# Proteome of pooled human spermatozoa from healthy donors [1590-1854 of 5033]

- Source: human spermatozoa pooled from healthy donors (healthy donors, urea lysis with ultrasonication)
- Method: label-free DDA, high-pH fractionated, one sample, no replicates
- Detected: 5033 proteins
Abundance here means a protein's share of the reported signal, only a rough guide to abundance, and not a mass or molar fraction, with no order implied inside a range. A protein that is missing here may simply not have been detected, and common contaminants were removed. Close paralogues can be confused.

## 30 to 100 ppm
gene	protein_id
ABCD3	P28288
ACOT11	Q8WXI4
ACTR1B	P42025
ADAM7	Q9H2U9
ADI1	Q9BV57
AFG3L2	Q9Y4W6
AK9	Q5TCS8
ALPL	P05186
AP3M1	Q9Y2T2
ARFIP1	P53367
ARHGAP35	Q9NRY4
ARHGAP6	O43182
ARMC3	Q5W041
ARMC6	Q6NXE6
ARRB1	P49407
ARRDC5	A6NEK1
ASL	P04424
ASS1	P00966
ATG4B	Q9Y4P1
ATG7	O95352
ATP5PF	P18859
ATP5PO	P48047
ATP6V1G1	O75348
BAIAP2	Q9UQB8
BRCC3	P46736
BRK1	Q8WUW1
BSPH1	Q075Z2
C2orf88	Q9BSF0
CA2	P00918
CAB39	Q9Y376
CAB39L	Q9H9S4
CAPRIN1	Q14444
CARM1	Q86X55
CASP7	P55210
CAST	P20810
CCDC183	Q5T5S1
CCDC27	Q2M243
CD2AP	Q9Y5K6
CDK5RAP3	Q96JB5
CHP1	Q99653
CHUK	O15111
CNPY2	Q9Y2B0
COG5	Q9UP83
COPS7A	Q9UBW8
CPPED1	Q9BRF8
CRELD2	Q6UXH1
CRTAP	O75718
CRYBG1	Q9Y4K1
CRYBG3	Q68DQ2
CTH	P32929
CTSH	P09668
CUL2	Q13617
CYP20A1	Q6UW02
CYP4F2/CYP4F3	P78329
CZIB	Q9NWV4
DARS2	Q6PI48
DBNL	Q9UJU6
DCAF7	P61962
DENND4C	Q5VZ89
DHX36	Q9H2U1
DIAPH2	O60879
DNAJB13	P59910
DNAJC7	Q99615
DNAL1	Q4LDG9
DOCK7	Q96N67
DPCD	Q9BVM2
DTYMK	P23919
DYDC1	Q8WWB3
DYNLT1	P63172
EFL1	Q7Z2Z2
EFR3A	Q14156
EIPR1	Q53HC9
ELMO3	Q96BJ8
EMC1	Q8N766
ENDOD1	O94919
ERLIN1	O75477
ETFDH	Q16134
EXOC8	Q8IYI6
FADS2	O95864
FAM114A2	Q9NRY5
FAM162A	Q96A26
FAM91A1	Q658Y4
FBXL8	Q96CD0
FCSK	Q8N0W3
FKBP1A	P62942
FLOT1	O75955
FMOD	Q06828
FMR1NB	Q8N0W7
GAK	O14976
GCA	P28676
GEMIN5	Q8TEQ6
GGCT	O75223
GGH	Q92820
GIT1	Q9Y2X7
GLB1	P16278
GLG1	Q92896
GLOD4	Q9HC38
GMPR2	Q9P2T1
GNAQ	P50148
GNL1	P36915
GNPNAT1	Q96EK6
GOLGA1	Q92805
GOT1L1	Q8NHS2
GPC4	O75487
GPD2	P43304
GRIPAP1	Q4V328
GSDMD	P57764
HBS1L	Q9Y450
HGH1	Q9BTY7
HIP1R	O75146
HLCS	P50747
HMOX2	P30519
HNRNPU	Q00839
HTATIP2	Q9BUP3
HTT	P42858
IDI1	Q13907
IFT122	Q9HBG6
IFT57	Q9NWB7
IL4I1	Q96RQ9
ILVBL	A1L0T0
INPP4B	O15327
IRF6	O14896
ISOC1	Q96CN7
ITPK1	Q13572
KDELR2/KDELR1	P33947
KIF3B	O15066
KIFBP	Q96EK5
KLC4	Q9NSK0
KRT7	P08729
LCMT1	Q9UIC8
LIMCH1	Q9UPQ0
LTN1	O94822
MATN2	O00339
MGST1	P10620
MICOS10	Q5TGZ0
MNS1	Q8NEH6
MPDZ	O75970
MPO	P05164
MRI1	Q9BV20
MT-ATP8	P03928
MTPN	P58546
MYL1/MYL3	P05976
MYO3B	Q8WXR4
NAE1	Q13564
NDC1	Q9BTX1
NDUFA10	O95299
NDUFA9	Q16795
NDUFB11	Q9NX14
NDUFS2	O75306
NFKB1	P19838
NFKB2	Q00653
NIPSNAP3A	Q9UFN0
NME2/NME2P1	P22392
NOL3	O60936
NPR3	P17342
NSFL1C	Q9UNZ2
NT5DC1	Q5TFE4
NUDT12	Q9BQG2
NUP214	P35658
ODR4	Q5SWX8
OLFM4	Q6UX06
PACSIN2	Q9UNF0
PAK4	O96013
PATE4	P0C8F1
PATJ	Q8NI35
PC	P11498
PDIA5	Q14554
PDXDC1	Q6P996
PGP	A6NDG6
PI4KA	P42356
PM20D2	Q8IYS1
PPP5C	P53041
PPT1	P50897
PRKAA1	Q13131
PRSS21	Q9Y6M0
PRUNE2	Q8WUY3
PSMA2	P25787
PTDSS2	Q9BVG9
PTK2B	Q14289
PTPN6	P29350
PTRHD1	Q6GMV3
QNG1	Q5T6V5
RAB23	Q9ULC3
RAB2B	Q8WUD1
RAB35	Q15286
RAB5C	P51148
RANBP1	P43487
RCAN3	Q9UKA8
RHOG	P84095
RIBC1	Q8N443
RIPK1	Q13546
RNF14	Q9UBS8
RPL10	P27635
RPL13A	P40429
RPL17	P18621
RPL19	P84098
RPL22	P35268
RPL28	P46779
RPL30	P62888
RPL35A	P18077
RPL7A	P62424
RPS26P11/RPS26	Q5JNZ5
RRAS	P10301
RSPH3	Q86UC2
RTRAF	Q9Y224
SCAMP3	O14828
SCARB2	Q14108
SCRN2	Q96FV2
SDF2L1	Q9HCN8
SEC24D	O94855
SEC61B	P60468
SEMA3B	Q13214
SEPTIN6	Q14141
SERINC3	Q13530
SH3GLB2	Q9NR46
SHMT1	P34896
SLC25A19	Q9HC21
SLC25A6	P12236
SLC26A3	P40879
SLFNL1	Q499Z3
SMPDL3B	Q92485
SNX5	Q9Y5X3
SPINT1	O43278
SPRYD7	Q5W111
SRP68	Q9UHB9
SRP72	O76094
STAT2	P52630
STAT5A	P42229
STUB1	Q9UNE7
SUMF2	Q8NBJ7
SWAP70	Q9UH65
SYNCRIP	O60506
TBCE	Q15813
TES	Q9UGI8
TFG	Q92734
THSD4	Q6ZMP0
THUMPD3	Q9BV44
TKTL2	Q9H0I9
TMCO5A	Q8N6Q1
TPMT	P51580
TRAPPC8	Q9Y2L5
TRIM42	Q8IWZ5
TSTD1	Q8NFU3
TTC12	Q9H892
TUBG1/TUBG2	P23258
TXNDC5	Q8NBS9
UBA3	Q8TBC4
UBE2K	P61086
UBE2Z	Q9H832
UBE3C	Q15386
UQCRB	P14927
USP4	Q13107
UXS1	Q8NBZ7
VAC14	Q08AM6
VPS16	Q9H269
VPS25	Q9BRG1
VPS28	Q9UK41
VPS35L	Q7Z3J2
VPS8	Q8N3P4
VWA1	Q6PCB0
WDR26	Q9H7D7
WDR35	Q9P2L0
WDR37	Q9Y2I8
WNK2	Q9Y3S1
YBX1	P67809